PC P-18:0_22:6

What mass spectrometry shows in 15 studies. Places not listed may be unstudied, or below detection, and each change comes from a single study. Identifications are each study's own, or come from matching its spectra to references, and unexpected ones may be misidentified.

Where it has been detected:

blood plasma (Mus musculus) [3 studies]
dedifferentiated liposarcoma cells (Homo sapiens) [1 study]
breast milk (Homo sapiens) [1 study]
blood serum (Homo sapiens) [1 study]
blood plasma (Homo sapiens) [1 study]
HT-1080 cells (Homo sapiens) [1 study]
heart (Mus musculus) [1 study]
liver (Mus musculus) [1 study]
ear skin (Mus musculus) [1 study]
heart ventricle (Mus musculus) [1 study]
blood plasma (Rattus norvegicus) [1 study]

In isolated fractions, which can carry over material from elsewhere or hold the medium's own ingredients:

skeletal muscle, mitochondria (Homo sapiens) [1 study]
heart, mitochondria (Mus musculus) [1 study]
kidney cortex, mitochondria (Rattus norvegicus) [1 study]

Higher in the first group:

blood plasma of 26-week-old female mice | alkylglycerol diet vs standard chow, in dilated cardiomyopathy | 4.4-fold (n=7)
blood plasma of 26-week-old female mice | alkylglycerol diet vs standard chow, in non-transgenic mice | 2.4-fold (n=11)
blood plasma of 26-week-old male mice | alkylglycerol diet vs standard chow, in dilated cardiomyopathy | 4.4-fold (n=8)
ventricles of 26-week-old female mice | alkylglycerol diet vs standard chow, in dilated cardiomyopathy | 1.6-fold (n=7)
ventricles of 26-week-old female mice | alkylglycerol diet vs standard chow, in non-transgenic mice | 1.8-fold (n=11)
ventricles of approximately 20-week-old male FVB/N mice | dnPI3K transgene (homozygous) vs non-transgenic, males | 1.6-fold (n=7)
ventricles of approximately 20-week-old male FVB/N mice | dnPI3K transgene (heterozygous) vs non-transgenic, males | 1.6-fold (n=10)

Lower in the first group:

blood plasma of adult male FVB/NJ mice | streptozotocin-induced diabetes (16 weeks) vs non-diabetic vehicle | 1.7-fold (n=6)
serum of adult people | sepsis-induced indirect (extrapulmonary) ARDS vs healthy controls | 2.7-fold (n=30)
serum of adult people | sepsis-induced direct (pulmonary) ARDS vs healthy controls | 2.7-fold (n=30)
breast milk of lactating women | 3 months after delivery vs at delivery | 2.5-fold (n=44)
ventricles of 26-week-old female mice | dilated cardiomyopathy vs non-transgenic, both on standard chow | 1.9-fold (n=8)
ventricles of 26-week-old male mice | dilated cardiomyopathy vs non-transgenic, both on standard chow | 1.6-fold (n=7)
liver of female humanized PPARa mice | PFOA vs vehicle | 1.6-fold (n=6)